== Semaphorin-6D (SEMA6D), Homo sapiens ==

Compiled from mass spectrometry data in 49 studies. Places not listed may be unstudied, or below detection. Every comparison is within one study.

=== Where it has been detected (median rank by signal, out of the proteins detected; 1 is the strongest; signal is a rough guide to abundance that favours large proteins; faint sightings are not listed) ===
cerebrospinal fluid; rank 500 of 1100 (12 studies, middle half 330 to 610)
D283 Med cells; rank 1700 of 9600 (1 study)
Flp-In T-REx 293 cells; rank 1700 of 8300 (1 study)
skeletal muscle; rank 1900 of 5100 (1 study)
induced neurons; rank 2200 of 5900 (3 studies, 1500 to 4800)
medulloblastoma; rank 3200 of 7200 (1 study)
2-cell embryo; rank 3000 of 6100 (1 study)
iPSC-derived neurons; rank 3500 of 7500 (4 studies, 1900 to 4500)
germinal vesicle oocytes; rank 3200 of 6000 (1 study)
iPSC-derived cortical neurons; rank 3100 of 4600 (1 study)
cerebral organoids; rank 3800 of 6100 (1 study)
iPSC-derived dopaminergic neurons; rank 4800 of 8800 (1 study)
blastocyst; rank 3900 of 5800 (1 study)
COR-L24 cells; rank 5200 of 8500 (1 study)
iPSC-derived retinal pigment epithelium; rank 5300 of 7600 (1 study)
iPSC-derived neural cells; rank 5700 of 8300 (1 study)

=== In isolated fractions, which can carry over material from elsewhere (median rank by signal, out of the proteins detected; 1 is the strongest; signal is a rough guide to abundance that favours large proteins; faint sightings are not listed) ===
HaCaT cells, cell surface; rank 210 of 1100 (1 study)
iPSC-derived astrocytes, culture medium; rank 940 of 3100 (1 study)

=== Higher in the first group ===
cerebrospinal fluid from human donors; 1% blood spike-in vs no blood: 4.9× (n=4)
embryoid bodies differentiated from human HS980 embryonic stem cells vs human HS980 embryonic stem cells; embryoid body differentiation vs undifferentiated stem cells: 1.7× (n=3)
human hiPSC-derived Ngn2-induced neurons vs human hiPSCs; Ngn2-induced neurons (18 days) vs hiPSCs: 12× (n=2)
H9 human embryonic stem cells differentiating into induced neurons by NGN2 induction; day 1 vs day 0 of neuronal differentiation: 1.4× (n=2)
H9 human embryonic stem cells differentiating into induced neurons by NGN2 induction; day 2 vs day 0 of neuronal differentiation: 2.2× (n=2)
H9 human embryonic stem cells differentiating into induced neurons by NGN2 induction; day 4 vs day 0 of neuronal differentiation: 2.4× (n=2)
H9 human embryonic stem cells differentiating into induced neurons by NGN2 induction; day 6 vs day 0 of neuronal differentiation: 3.6× (n=2); this study has 3 more such comparisons
human iPSC-derived NGN2-induced glial-free excitatory neurons (igNeurons) differentiated from iPSCs; 9 days of differentiation vs undifferentiated iPSCs: quantified only in Day 9 (n=3)
human iPSC-derived NGN2-induced glial-free excitatory neurons (igNeurons) differentiated from iPSCs; day 40 neurons vs undifferentiated iPSCs: quantified only in Day 40 (n=3)
human iPSC-derived cells carrying doxycycline-inducible NGN2, cultured feeder-free; day 7 of neuronal induction vs undifferentiated iPSCs: quantified only in Day 7 neurons (n=3)
human iPSC-derived cells carrying doxycycline-inducible NGN2, cultured feeder-free; day 14 of neuronal induction vs undifferentiated iPSCs: quantified only in Day 14 neurons (n=3)
human KOLF2.1J iPSCs differentiated into neurons in culture; day 3 of neuronal differentiation vs undifferentiated iPSCs: 2.5× (n=5)
human KOLF2.1J iPSCs differentiated into neurons in culture; day 7 of neuronal differentiation vs undifferentiated iPSCs: 6× (n=5)
human KOLF2.1J iPSCs differentiated into neurons in culture; day 10 of neuronal differentiation vs undifferentiated iPSCs: 8.7× (n=5)
human KOLF2.1J iPSCs differentiated into neurons in culture; day 14 of neuronal differentiation vs undifferentiated iPSCs: 9.9× (n=5); this study has 2 more such comparisons
human NGN3-inducible iPSC-derived neurons (NGN3m line) differentiated in culture; day 5 vs day 0 of doxycycline-induced NGN3 differentiation: quantified only in Day 5 (n=3)
human NGN3-inducible iPSC-derived neurons (NGN3m line) differentiated in culture; day 5 vs day 3 of doxycycline-induced NGN3 differentiation: quantified only in Day 5 (n=3)
human Ff-I01 iPSCs differentiated into hepatocyte-like cells in 2D culture; day 7 of differentiation vs day 0 iPSCs: 3.7× (n=3)
human Ff-I01 iPSCs differentiated into hepatocyte-like cells in 2D culture; day 9 of differentiation vs day 0 iPSCs: 5.2× (n=3)
human Ff-I01 iPSCs differentiated into hepatocyte-like cells in 2D culture; day 11 of differentiation vs day 0 iPSCs: 5.5× (n=3)
human Ff-I01 iPSCs differentiated into hepatocyte-like cells in 2D culture; day 13 of differentiation vs day 0 iPSCs: 4.2× (n=3)
human Ff-I01 iPSCs differentiated into hepatocyte-like cells in 2D culture; day 21 of differentiation vs day 0 iPSCs: 2.1× (n=3)
human LUHMES cells differentiated towards neurons in culture; day 15 of differentiation vs day 0, wild type: quantified only in WT day 15 (n=3)
human ReNcell neural stem cells differentiated into neurons; day 3 vs day 0 of neuronal induction, 2D culture: 2.5× (n=2)
human ReNcell neural stem cells differentiated into neurons; day 8 vs day 0 of neuronal induction, 2D culture: 2.7× (n=2)
human ReNcell neural stem cells differentiated into neurons; day 18 vs day 0 of neuronal induction, 2D culture: 2.6× (n=2)

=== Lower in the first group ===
extracellular vesicles isolated from human amniotic fluid; term vs second trimester gestation: quantified only in Second trimester (n=6)
high-abundance-protein-depleted serum from adult humans; COVID-19 patients vs healthy controls: 1.4× (n=7)
cerebrospinal fluid from human patients; subarachnoid hemorrhage vs control: 1.7× (n=4)
NP-40-soluble fraction of human IMR90 lung fibroblasts; replicative senescent vs proliferative, both ATP-supplemented: 1.8× (n=4)
proliferative early-passage human IMR90 lung fibroblasts; Inflachromene (5 days) vs untreated: quantified only in untreated (n=3)
proliferative early-passage human IMR90 lung fibroblasts; DMAG-17 (3 days) vs untreated: 2.5× (n=3)
proliferative early-passage human IMR90 lung fibroblasts; hydrogen peroxide (2 h, lysed 24 h later) vs untreated: 2× (n=3)
human IMR90 lung fibroblasts; replicative senescent vs proliferative cells: 1.6× (n=4)
human iPSC-derived (KOLF2.1J) neurons differentiated for 21 days; HSV-1 (MOI 1, 5 days) vs mock infection: 1.5× (n=3)
serum-free culture medium of human MDA-MB-231 breast cancer cells; palbociclib (7 days) vs DMSO: 1.3× (n=3)
human ReNcell neural stem cells differentiated into neurons; day 18 vs day 0 of neuronal induction, 3D culture: 1.6× (n=2)

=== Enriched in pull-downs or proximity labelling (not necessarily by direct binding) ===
streptavidin pull-downs of surface proximity-biotinylated proteins from human BLM melanoma cells; anti-PD-L1 proximity biotinylation pull-down vs IgG1 isotype control: quantified only in anti-PD-L1 (n=3)
streptavidin pull-downs from human Flp-In T-REx HEK293 cells expressing BirA* fusion proteins, treated with tetracycline and biotin; EPHB6-BirA*-FLAG pull-down vs YFP-BirA*-FLAG control: quantified only in EPHB6 bait (n=3)
streptavidin pull-downs from patient-derived glioblastoma culture U3047MG; endocytosed biotinylated capture vs control capture, hypoxia: 6.8× (n=3)

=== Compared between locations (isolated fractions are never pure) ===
Homo sapiens cerebrospinal fluid; extracellular vesicles vs input CSF: 4.1× lower (n=2, technical repeats)
Homo sapiens iPSC-derived cortical neurons; neurites vs somata, wild-type ZNF804A: 1.9× higher (n=5)

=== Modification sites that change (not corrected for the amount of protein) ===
S723 phosphorylation (Q8NFY4): human pluripotent stem cells differentiating into cerebral organoids; 4 days vs 0 min of differentiation: 2× lower (n=4)
S734 phosphorylation (Q8NFY4): human pluripotent stem cells differentiating into cerebral organoids; 1 day vs 0 min of differentiation: 1.8× lower (n=4)
S734 phosphorylation (Q8NFY4): human pluripotent stem cells differentiating into cerebral organoids; 4 days vs 0 min of differentiation: 2.7× lower (n=4)
S734 phosphorylation (Q8NFY4): human pluripotent stem cells differentiating into cerebral organoids; 8 days vs 0 min of differentiation: 2.3× lower (n=4)
T773 phosphorylation (Q8NFY4): human ML-1 cells; 10% serum (10 min) vs untreated: 230× lower (n=4)
T777 phosphorylation (Q8NFY4): human ML-1 cells; 10% serum (10 min) vs untreated: 130× lower (n=4)